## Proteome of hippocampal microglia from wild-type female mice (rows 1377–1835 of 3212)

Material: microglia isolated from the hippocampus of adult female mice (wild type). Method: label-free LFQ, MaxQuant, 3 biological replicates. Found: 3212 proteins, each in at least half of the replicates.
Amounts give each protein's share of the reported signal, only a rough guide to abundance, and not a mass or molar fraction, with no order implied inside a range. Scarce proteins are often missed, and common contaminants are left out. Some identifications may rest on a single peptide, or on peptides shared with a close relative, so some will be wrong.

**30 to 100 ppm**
  Abcc4 ATP-binding cassette sub-family C member 4
  Abce1 ATP-binding cassette sub-family E member 1
  Abcf1 ATP-binding cassette sub-family F member 1
  Abr Active breakpoint cluster region-related protein
  Abracl Costars family protein ABRACL
  Acad12 Acyl-Coenzyme A dehydrogenase family, member 12
  Acot9/Acot10 Acyl-coenzyme A thioesterase 9, mitochondrial
  Acp1 Low molecular weight phosphotyrosine protein phosphatase
  Acp6 Lysophosphatidic acid phosphatase type 6
  Acsl1 Long-chain-fatty-acid--CoA ligase 1
  Actr1b Beta-centractin
  Acyp1 Acylphosphatase-1
  Adam10 Disintegrin and metalloproteinase domain-containing protein 10
  Add1 Alpha-adducin
  Add3 Gamma-adducin
  Adprh ADP-ribosylhydrolase ARH1
  Adrm1 Proteasomal ubiquitin receptor ADRM1
  Adss1 Adenylosuccinate synthetase isozyme 1
  Afg3l2 Mitochondrial inner membrane m-AAA protease component AFG3L2
  Agk Acylglycerol kinase, mitochondrial
  Agl Glycogen debranching enzyme
  Agps Alkyldihydroxyacetonephosphate synthase, peroxisomal
  Alox5ap Arachidonate 5-lipoxygenase-activating protein
  Ankrd44 Serine/threonine-protein phosphatase 6 regulatory ankyrin repeat subunit B
  Anxa1 Annexin A1
  Ap2s1 AP-2 complex subunit sigma
  Ap3d1 AP-3 complex subunit delta-1
  Ap3m1 AP-3 complex subunit mu-1
  Apoe Apolipoprotein E
  Appl1 DCC-interacting protein 13-alpha
  Aqp1 Aquaporin-1
  Arf5 ADP-ribosylation factor 5
  Arhgap17 Rho GTPase-activating protein 17
  Arhgap25 Rho GTPase-activating protein 25
  Arhgap27 Rho GTPase-activating protein 27
  Arhgef7 Rho guanine nucleotide exchange factor 7
  Arl1 ADP-ribosylation factor-like protein 1
  Arl3 ADP-ribosylation factor-like protein 3
  Arpc1a Actin-related protein 2/3 complex subunit 1A
  Arpc5l Actin-related protein 2/3 complex subunit 5-like protein
  Asl Argininosuccinate lyase
  Atl3 Atlastin-3
  Atp11c Phospholipid-transporting ATPase 11C
  Atp1b3 Sodium/potassium-transporting ATPase subunit beta-3
  Atp6v1f V-type proton ATPase subunit F
  Bacc1 BPTF-associated chromatin complex component 1
  Bag1 BAG family molecular chaperone regulator 1
  Bag5 BAG family molecular chaperone regulator 5
  Baz1b Tyrosine-protein kinase BAZ1B
  Bcam Basal cell adhesion molecule
  Bcap31 B-cell receptor-associated protein 31
  Brcc3 Lys-63-specific deubiquitinase BRCC36
  Brd4 Bromodomain-containing protein 4
  Btk Tyrosine-protein kinase BTK
  Bud31 Protein BUD31 homolog
  Camk2b Calcium/calmodulin-dependent protein kinase type II subunit beta
  Camk2g Calcium/calmodulin-dependent protein kinase type II subunit gamma
  Capns1 Calpain small subunit 1
  Casp3 Caspase-3
  Cbln1 Cerebellin-1
  Cbln4 Cerebellin-4
  Ccdc90b Coiled-coil domain-containing protein 90B, mitochondrial
  Cdc42bpb Serine/threonine-protein kinase MRCK beta
  Cdc5l Cell division cycle 5-like protein
  Celf1 CUGBP Elav-like family member 1
  Cetn2 Centrin-2
  Cgnl1 Cingulin-like protein 1
  Chchd4 Mitochondrial intermembrane space import and assembly protein 40
  Chchd6 MICOS complex subunit Mic25
  Cherp Calcium homeostasis endoplasmic reticulum protein
  Chid1 Chitinase domain-containing protein 1
  Chil3 Chitinase-like protein 3
  Chmp4b Charged multivesicular body protein 4b
  Cirbp Cold-inducible RNA-binding protein
  Clpp ATP-dependent Clp protease proteolytic subunit, mitochondrial
  Cmtr1 Cap-specific mRNA (nucleoside-2'-O-)-methyltransferase 1
  Cnot1 CCR4-NOT transcription complex subunit 1
  Cnpy3 Protein canopy homolog 3
  Cnrip1 CB1 cannabinoid receptor-interacting protein 1
  Coasy Bifunctional coenzyme A synthase
  Commd6 COMM domain-containing protein 6
  Commd8 COMM domain-containing protein 8
  Comtd1 Catechol O-methyltransferase domain-containing protein 1
  Copg2 Coatomer subunit gamma-2
  Cops7a COP9 signalosome complex subunit 7a
  Cops8 COP9 signalosome complex subunit 8
  Copz1 Coatomer subunit zeta-1
  Coro7 Coronin-7
  Cpe Carboxypeptidase E
  Cpsf1 Cleavage and polyadenylation specificity factor subunit 1
  Cpsf3 Cleavage and polyadenylation specificity factor subunit 3
  Cpsf7 Cleavage and polyadenylation specificity factor subunit 7
  Crat Carnitine O-acetyltransferase
  Creld2 Protein disulfide isomerase Creld2
  Crkl Crk-like protein
  Crnkl1 Crooked neck-like protein 1
  Cryzl1 Quinone oxidoreductase-like protein 1
  Csad Cysteine sulfinic acid decarboxylase
  Cstf2 Cleavage stimulation factor subunit 2
  Cstf3 Cleavage stimulation factor subunit 3
  Ctnnbl1 Beta-catenin-like protein 1
  Ctnnd1 Catenin delta-1
  Ctps2 CTP synthase 2
  Cul3 Cullin-3
  Cuta Protein CutA
  Cutc Copper homeostasis protein cutC homolog
  Ddrgk1 DDRGK domain-containing protein 1
  Ddx19a ATP-dependent RNA helicase DDX19A
  Ddx23 Probable ATP-dependent RNA helicase DDX23
  Ddx42 ATP-dependent RNA helicase DDX42
  Des Desmin
  Dhrs4 Dehydrogenase/reductase SDR family member 4
  Diaph2 Protein diaphanous homolog 2
  Dip2b Disco-interacting protein 2 homolog B
  Dkc1 H/ACA ribonucleoprotein complex subunit DKC1
  Dnajc7 DnaJ homolog subfamily C member 7
  Dnase2 Deoxyribonuclease-2-alpha
  Dock7 Dedicator of cytokinesis protein 7
  Dock8 Dedicator of cytokinesis protein 8
  Dr1 Protein Dr1
  Drg1 Developmentally-regulated GTP-binding protein 1
  Dusp3 Dual specificity protein phosphatase 3
  Dync1i2 Cytoplasmic dynein 1 intermediate chain 2
  Dync1li1 Cytoplasmic dynein 1 light intermediate chain 1
  Dynlrb1 Dynein light chain roadblock-type 1
  Dynlt1 Dynein light chain Tctex-type 1
  Eci2 Enoyl-CoA delta isomerase 2
  Ecpas Proteasome adapter and scaffold protein ECM29
  Ehd1 EH domain-containing protein 1
  Eif1ax Eukaryotic translation initiation factor 1A, X-chromosomal
  Eif2a Eukaryotic translation initiation factor 2A
  Eif3g Eukaryotic translation initiation factor 3 subunit G
  Eif3k Eukaryotic translation initiation factor 3 subunit K
  Eif4b Eukaryotic translation initiation factor 4B
  Eif4e Eukaryotic translation initiation factor 4E
  Eif4g2 Eukaryotic translation initiation factor 4 gamma 2
  Eif5 Eukaryotic translation initiation factor 5
  Eif5b Eukaryotic translation initiation factor 5B
  Eif6 Eukaryotic translation initiation factor 6
  Emc1 ER membrane protein complex subunit 1
  Eml2 Echinoderm microtubule-associated protein-like 2
  Eml4 Echinoderm microtubule-associated protein-like 4
  Evl Ena/VASP-like protein
  Exoc1 Exocyst complex component 1
  Fahd2a Oxaloacetate tautomerase Fahd2a, mitochondrial
  Fam136a Protein FAM136A
  Fam91a1 Protein FAM91A1
  Fcho2 F-BAR domain only protein 2
  Fech Ferrochelatase, mitochondrial
  Fkbp5 Peptidyl-prolyl cis-trans isomerase FKBP5
  Fkbp8 Peptidyl-prolyl cis-trans isomerase FKBP8
  Fn3krp Ketosamine-3-kinase
  Fnbp1 Formin-binding protein 1
  Fndc3a Fibronectin type-III domain-containing protein 3A
  Fnta Protein farnesyltransferase/geranylgeranyltransferase type-1 subunit alpha
  Fth1 Ferritin heavy chain
  Ftl1 Ferritin light chain 1
  Fubp3 Far upstream element (FUSE) binding protein 3
  Fuca1 Tissue alpha-L-fucosidase
  Fxr1 RNA-binding protein FXR1
  Gak Cyclin-G-associated kinase
  Galc Galactocerebrosidase
  Galk1 Galactokinase
  Gatd1 Glutamine amidotransferase-like class 1 domain-containing protein 1
  Gba1 Lysosomal acid glucosylceramidase
  Gbf1 Golgi-specific brefeldin A-resistance guanine nucleotide exchange factor 1
  Gbp2 Guanylate-binding protein 2
  Gbp7 Guanylate-binding protein 7
  Gcdh Glutaryl-CoA dehydrogenase, mitochondrial
  Gga1 ADP-ribosylation factor-binding protein GGA1
  Ggh Gamma-glutamyl hydrolase
  Gja1 Gap junction alpha-1 protein
  Gm2a Ganglioside GM2 activator
  Gmppb Mannose-1-phosphate guanylyltransferase catalytic subunit beta
  Gnai3 Guanine nucleotide-binding protein G(i) subunit alpha-3
  Gnao1 Guanine nucleotide-binding protein G(o) subunit alpha
  Gnpda2 Glucosamine-6-phosphate deaminase 2
  Golph3 Golgi phosphoprotein 3
  Gosr2 Golgi SNAP receptor complex member 2
  Gpsm3 G-protein-signaling modulator 3
  Grcc10 Protein C10
  Gstm2 Glutathione S-transferase Mu 2
  H2ac21 Histone H2A type 2-B
  Hagh Hydroxyacylglutathione hydrolase, mitochondrial
  Hdac2 Histone deacetylase 2
  Hdgfl2 Hepatoma-derived growth factor-related protein 2
  Hdhd2 Haloacid dehalogenase-like hydrolase domain-containing protein 2
  Herc4 Probable E3 ubiquitin-protein ligase HERC4
  Hgs Hepatocyte growth factor-regulated tyrosine kinase substrate
  Hip1 Huntingtin-interacting protein 1
  Hmga1 High mobility group protein HMG-I/HMG-Y
  Hook3 Protein Hook homolog 3
  Hpcal1 Hippocalcin-like protein 1
  Hsd17b8 (3R)-3-hydroxyacyl-CoA dehydrogenase
  Hsdl2 Hydroxysteroid dehydrogenase-like protein 2
  Hspa1a/Hspa1b Heat shock 70 kDa protein 1A
  Hspa2 Heat shock-related 70 kDa protein 2
  Htra2 Serine protease HTRA2, mitochondrial
  Iah1 Isoamyl acetate-hydrolyzing esterase 1 homolog
  Ide Insulin-degrading enzyme
  Ifi204 Interferon-activable protein 204
  Ifi35 Interferon-induced 35 kDa protein homolog
  Igbp1 Immunoglobulin-binding protein 1
  Il16 Pro-interleukin-16
  Impdh2 Inosine-5'-monophosphate dehydrogenase 2
  Ipo9 Importin-9
  Irf2bpl Probable E3 ubiquitin-protein ligase IRF2BPL
  Isoc1 Isochorismatase domain-containing protein 1
  Itsn2 Intersectin-2
  Kif13b Kinesin-like protein
  Kpna6 Importin subunit alpha-7
  Lama5 Laminin subunit alpha-5
  Lamp2 Lysosome-associated membrane glycoprotein 2
  Lars1 Leucine--tRNA ligase, cytoplasmic
  Lman2 Vesicular integral-membrane protein VIP36
  Lpp Lipoma-preferred partner homolog
  Lpxn Leupaxin
  Lypla2 Acyl-protein thioesterase 2
  Lyz2 Lysozyme C-2
  Macrod1 ADP-ribose glycohydrolase MACROD1
  Man2b2 Epididymis-specific alpha-mannosidase
  Man2c1 Alpha-mannosidase 2C1
  Map1b Microtubule-associated protein 1B
  Map1s Microtubule-associated protein 1S
  Mat2b Methionine adenosyltransferase 2 subunit beta
  Mbnl1 Muscleblind-like protein 1
  Mcee Methylmalonyl-CoA epimerase, mitochondrial
  Mcfd2 Multiple coagulation factor deficiency protein 2 homolog
  Me3 NADP-dependent malic enzyme, mitochondrial
  Mesd LRP chaperone MESD
  Mob1a/Mob1b MOB kinase activator 1A
  Mogs Mannosyl-oligosaccharide glucosidase
  Mpst 3-mercaptopyruvate sulfurtransferase
  Mtdh Protein LYRIC
  Mtr Methionine synthase
  Mtx2 Metaxin-2
  Mydgf Myeloid-derived growth factor
  Myl12a Myosin, light chain 12A, regulatory, non-sarcomeric
  Myo1c Unconventional myosin-Ic
  Myo7a Unconventional myosin-VIIa
  Naa15 N-alpha-acetyltransferase 15, NatA auxiliary subunit
  Naaa N-acylethanolamine-hydrolyzing acid amidase
  Napg Gamma-soluble NSF attachment protein
  Ncf4 Neutrophil cytosol factor 4
  Ndufa2 NADH dehydrogenase [ubiquinone] 1 alpha subcomplex subunit 2
  Ndufb11 NADH dehydrogenase [ubiquinone] 1 beta subcomplex subunit 11, mitochondrial
  Ndufb4 NADH dehydrogenase [ubiquinone] 1 beta subcomplex subunit 4
  Ndufb7 NADH dehydrogenase [ubiquinone] 1 beta subcomplex subunit 7
  Ndufc2 NADH dehydrogenase [ubiquinone] 1 subunit C2
  Ndufs6 NADH dehydrogenase [ubiquinone] iron-sulfur protein 6, mitochondrial
  Ndufs7 NADH dehydrogenase [ubiquinone] iron-sulfur protein 7, mitochondrial
  Nedd8 Ubiquitin-like protein NEDD8
  Nfkb1 Nuclear factor NF-kappa-B p105 subunit
  Nfs1 Cysteine desulfurase
  Nhlrc2 NHL repeat-containing protein 2
  Nhlrc3 NHL repeat-containing protein 3
  Niban2 Protein Niban 2
  Nipsnap1 Protein NipSnap homolog 1
  Nit2 Omega-amidase NIT2
  Nme3 Nucleoside diphosphate kinase 3
  Nploc4 Nuclear protein localization protein 4 homolog
  Nptn Neuroplastin
  Nqo1 NAD(P)H dehydrogenase [quinone] 1
  Nrdc Nardilysin
  Nsun2 RNA cytosine C(5)-methyltransferase NSUN2
  Nt5c2 Cytosolic purine 5'-nucleotidase
  Nucb2 Nucleobindin-2
  Nudt2 Bis(5'-nucleosyl)-tetraphosphatase [asymmetrical]
  Nup107 Nuclear pore complex protein Nup107
  Nup160 Nuclear pore complex protein Nup160
  Nup210 Nuclear pore membrane glycoprotein 210
  Nup54 Nuclear pore complex protein Nup54
  Nup58 Nucleoporin p58/p45
  Nup98 Nuclear pore complex protein Nup98-Nup96
  Nxf1 Nuclear RNA export factor 1
  Ogdhl 2-oxoglutarate dehydrogenase-like, mitochondrial
  Osbp Oxysterol-binding protein 1
  Osbpl9 Oxysterol-binding protein-related protein 9
  Oxsr1 Serine/threonine-protein kinase OSR1
  Pafah1b3 Platelet-activating factor acetylhydrolase IB subunit alpha1
  Papss1 Bifunctional 3'-phosphoadenosine 5'-phosphosulfate synthase 1
  Pcna Proliferating cell nuclear antigen
  Pdcd10 Programmed cell death protein 10
  Pdhx Pyruvate dehydrogenase protein X component, mitochondrial
  Pdia5 Protein disulfide-isomerase A5
  Pdk1 [Pyruvate dehydrogenase (acetyl-transferring)] kinase isozyme 1, mitochondrial
  Pdk3 [Pyruvate dehydrogenase (acetyl-transferring)] kinase isozyme 3, mitochondrial
  Pds5b Sister chromatid cohesion protein PDS5 homolog B
  Pef1 Peflin
  Pfdn1 Prefoldin subunit 1
  Pfdn2 Prefoldin subunit 2
  Pfdn6 Prefoldin subunit 6
  Pfkm ATP-dependent 6-phosphofructokinase, muscle type
  Phpt1 14 kDa phosphohistidine phosphatase
  Pik3cg Phosphatidylinositol 4,5-bisphosphate 3-kinase catalytic subunit gamma isoform
  Pkn1 Serine/threonine-protein kinase N1
  Pla2g4a Cytosolic phospholipase A2
  Plaa Phospholipase A-2-activating protein
  Plcb3 1-phosphatidylinositol 4,5-bisphosphate phosphodiesterase beta-3
  Pnn Pinin
  Polr2b DNA-directed RNA polymerase II subunit RPB2
  Polr2c DNA-directed RNA polymerase II subunit RPB3
  Polr2e DNA-directed RNA polymerases I, II, and III subunit RPABC1
  Polr2h DNA-directed RNA polymerases I, II, and III subunit RPABC3
  Pon2 Serum paraoxonase/arylesterase 2
  Ppfibp2 Liprin-beta-2
  Ppp1r9b Neurabin-2
  Ppp5c Serine/threonine-protein phosphatase 5
  Ppp6c Serine/threonine-protein phosphatase 6 catalytic subunit
  Prkaca cAMP-dependent protein kinase catalytic subunit alpha
  Prkca Protein kinase C alpha type
  Prodh Proline dehydrogenase 1, mitochondrial
  Prpf31 U4/U6 small nuclear ribonucleoprotein Prp31
  Prpf6 Pre-mRNA-processing factor 6
  Psmb9 Proteasome subunit beta type-9
  Psmd4 26S proteasome non-ATPase regulatory subunit 4
  Psmd8 26S proteasome non-ATPase regulatory subunit 8
  Ptgr1 Prostaglandin reductase 1
  Ptpn23 Tyrosine-protein phosphatase non-receptor type 23
  Pts 6-pyruvoyl tetrahydrobiopterin synthase
  Pxn Paxillin
  Pycr2 Pyrroline-5-carboxylate reductase 2
  Rab35 Ras-related protein Rab-35
  Rab4b Ras-related protein Rab-4B
  Rac2 Ras-related C3 botulinum toxin substrate 2
  Rad21 Double-strand-break repair protein rad21 homolog
  Rala Ras-related protein Ral-A
  Rassf2 Ras association domain-containing protein 2
  Rbbp7 Histone-binding protein RBBP7
  Rbms1 RNA-binding motif, single-stranded-interacting protein 1
  Rmdn1 Regulator of microtubule dynamics protein 1
  Rmdn3 Regulator of microtubule dynamics protein 3
  Rpl13a Large ribosomal subunit protein uL13
  Rpl19 Large ribosomal subunit protein eL19
  Rpl23 Large ribosomal subunit protein uL14
  Rpl24 Large ribosomal subunit protein eL24
  Rpl26 Large ribosomal subunit protein uL24
  Rpl28 Large ribosomal subunit protein eL28
  Rpl31 Large ribosomal subunit protein eL31
  Rpl35 Large ribosomal subunit protein uL29
  Rpl35a Large ribosomal subunit protein eL33
  Rps10 Small ribosomal subunit protein eS10
  Rps14 Small ribosomal subunit protein uS11
  Rps19 Small ribosomal subunit protein eS19
  Rps24 Small ribosomal subunit protein eS24
  Rps26 Small ribosomal subunit protein eS26
  Rps27 Small ribosomal subunit protein eS27
  Rragc/Rragd Ras-related GTP-binding protein C
  Rras Ras-related protein R-Ras
  Rtn4 Reticulon-4
  Rufy1 RUN and FYVE domain-containing protein 1
  S100a11 Protein S100-A11
  Sap18 Histone deacetylase complex subunit SAP18
  Sash3 SAM and SH3 domain-containing protein 3
  Scamp1 Secretory carrier-associated membrane protein 1
  Scfd1 Sec1 family domain-containing protein 1
  Sdf2l1 Stromal cell-derived factor 2-like protein 1
  Sdf4 45 kDa calcium-binding protein
  Sec23b Protein transport protein Sec23B
  Sec23ip SEC23-interacting protein
  Seh1l Nucleoporin SEH1
  Selenof Selenoprotein F
  Septin8 Septin-8
  Serpinb6 Serpin B6
  Sf3a2 Splicing factor 3A subunit 2
  Sf3b6 Splicing factor 3B subunit 6
  Sh3bgrl Adapter Sh3bgrl
  Sin3a Paired amphipathic helix protein Sin3a
  Sirt2 NAD-dependent protein deacetylase sirtuin-2
  Skap2 Src kinase-associated phosphoprotein 2
  Slc12a9 Solute carrier family 12 member 9
  Slc1a2 Excitatory amino acid transporter 2
  Slc25a11 Mitochondrial 2-oxoglutarate/malate carrier protein
  Slc25a13 Electrogenic aspartate/glutamate antiporter SLC25A13, mitochondrial
  Slc2a1 Solute carrier family 2, facilitated glucose transporter member 1
  Slmap Sarcolemmal membrane-associated protein
  Smarca4 SWI/SNF-related matrix-associated actin-dependent regulator of chromatin subfamily A member 4
  Snap91 Clathrin coat assembly protein AP180
  Snrpb2 U2 small nuclear ribonucleoprotein B''
  Sntb1 Beta-1-syntrophin
  Sntb2 Beta-2-syntrophin
  Snx17 Sorting nexin-17
  Snx27 Sorting nexin-27
  Snx9 Sorting nexin-9
  Sord Sorbitol dehydrogenase
  Srp19 Signal recognition particle 19 kDa protein
  Srrm1 Serine/arginine repetitive matrix protein 1
  Srsf4 Serine/arginine-rich splicing factor 4
  Ssr4 Translocon-associated protein subunit delta
  Sting1 Stimulator of interferon genes protein
  Stk10 Serine/threonine-protein kinase 10
  Stk24 Serine/threonine-protein kinase 24
  Stx16 Syntaxin-16
  Stxbp1 Syntaxin-binding protein 1
  Stxbp2 Syntaxin-binding protein 2
  Stxbp3 Syntaxin-binding protein 3
  Sugt1 Protein SGT1 homolog
  Sumo1 Small ubiquitin-related modifier 1
  Supt6h Transcription elongation factor SPT6
  Syn1 Synapsin-1
  Syn2 Synapsin-2
  Taf15 TAF15 RNA polymerase II, TATA box binding protein (TBP)-associated factor
  Tax1bp3 Tax1-binding protein 3
  Tbxas1 Thromboxane-A synthase
  Tecr Very-long-chain enoyl-CoA reductase
  Tf Serotransferrin
  Tfg TFG protein
  Thoc5 THO complex subunit 5 homolog
  Thumpd1 THUMP domain-containing protein 1
  Thyn1 Thymocyte nuclear protein 1
  Timm9 Mitochondrial import inner membrane translocase subunit Tim9
  Tinagl1 Tubulointerstitial nephritis antigen-like
  Tln2 Talin-2
  Tm9sf2 Transmembrane 9 superfamily member 2
  Tmed4 Transmembrane emp24 domain-containing protein 4
  Tmed7 Transmembrane emp24 domain-containing protein 7
  Tmed9 Transmembrane emp24 domain-containing protein 9
  Tmt1a Methyltransferase like 7A1
  Tollip Toll-interacting protein
  Tom1 Target of Myb1 membrane trafficking protein
  Trex1 Three-prime repair exonuclease 1
  Trim25 E3 ubiquitin/ISG15 ligase TRIM25
  Trmt112 Multifunctional methyltransferase subunit TRM112-like protein
  Tsg101 Tumor susceptibility gene 101 protein
  Tst Thiosulfate sulfurtransferase
  Ttll12 Tubulin--tyrosine ligase-like protein 12
  Tubb3 Tubulin beta-3 chain
  Tubb4a Tubulin beta-4A chain
  Txn2 Thioredoxin, mitochondrial
  U2surp U2 snRNP-associated SURP motif-containing protein
  Uba3 NEDD8-activating enzyme E1 catalytic subunit
  Ube2d2/Ube2d3 Ubiquitin-conjugating enzyme E2 D2
  Ube2k Ubiquitin-conjugating enzyme E2 K
  Ube2z Ubiquitin-conjugating enzyme E2 Z
  Ubxn1 UBX domain-containing protein 1
  Uchl3 Ubiquitin carboxyl-terminal hydrolase isozyme L3
  Ufc1 Ubiquitin-fold modifier-conjugating enzyme 1
  Umps Uridine 5'-monophosphate synthase
  Uqcrq Cytochrome b-c1 complex subunit 8
  Usp39 Ubiquitin carboxyl-terminal hydrolase 39
  Vamp3 Vesicle-associated membrane protein 3
  Vbp1 Prefoldin subunit 3
  Vps11 Vacuolar protein sorting-associated protein 11 homolog
  Vps16 Vacuolar protein sorting-associated protein 16 homolog
  Vps18 Vacuolar protein sorting-associated protein 18 homolog
  Vps26c Vacuolar protein sorting-associated protein 26C
  Vps28 Vacuolar protein sorting-associated protein 28 homolog
  Vps45 Vacuolar protein sorting-associated protein 45
  Vps4b Vacuolar protein sorting-associated protein 4B
  Vrk1 Serine/threonine-protein kinase VRK1
  Vta1 Vacuolar protein sorting-associated protein VTA1 homolog
  Vwa8 von Willebrand factor A domain-containing protein 8
  Wasf2 Actin-binding protein WASF2
  Wbp2 WW domain-binding protein 2
  Wdfy4 WD repeat- and FYVE domain-containing protein 4
  Wdr5 WD repeat-containing protein 5
  Wdr82 WD repeat-containing protein 82
  Xpo7 Exportin-7
  Zcchc8 Zinc finger CCHC domain-containing protein 8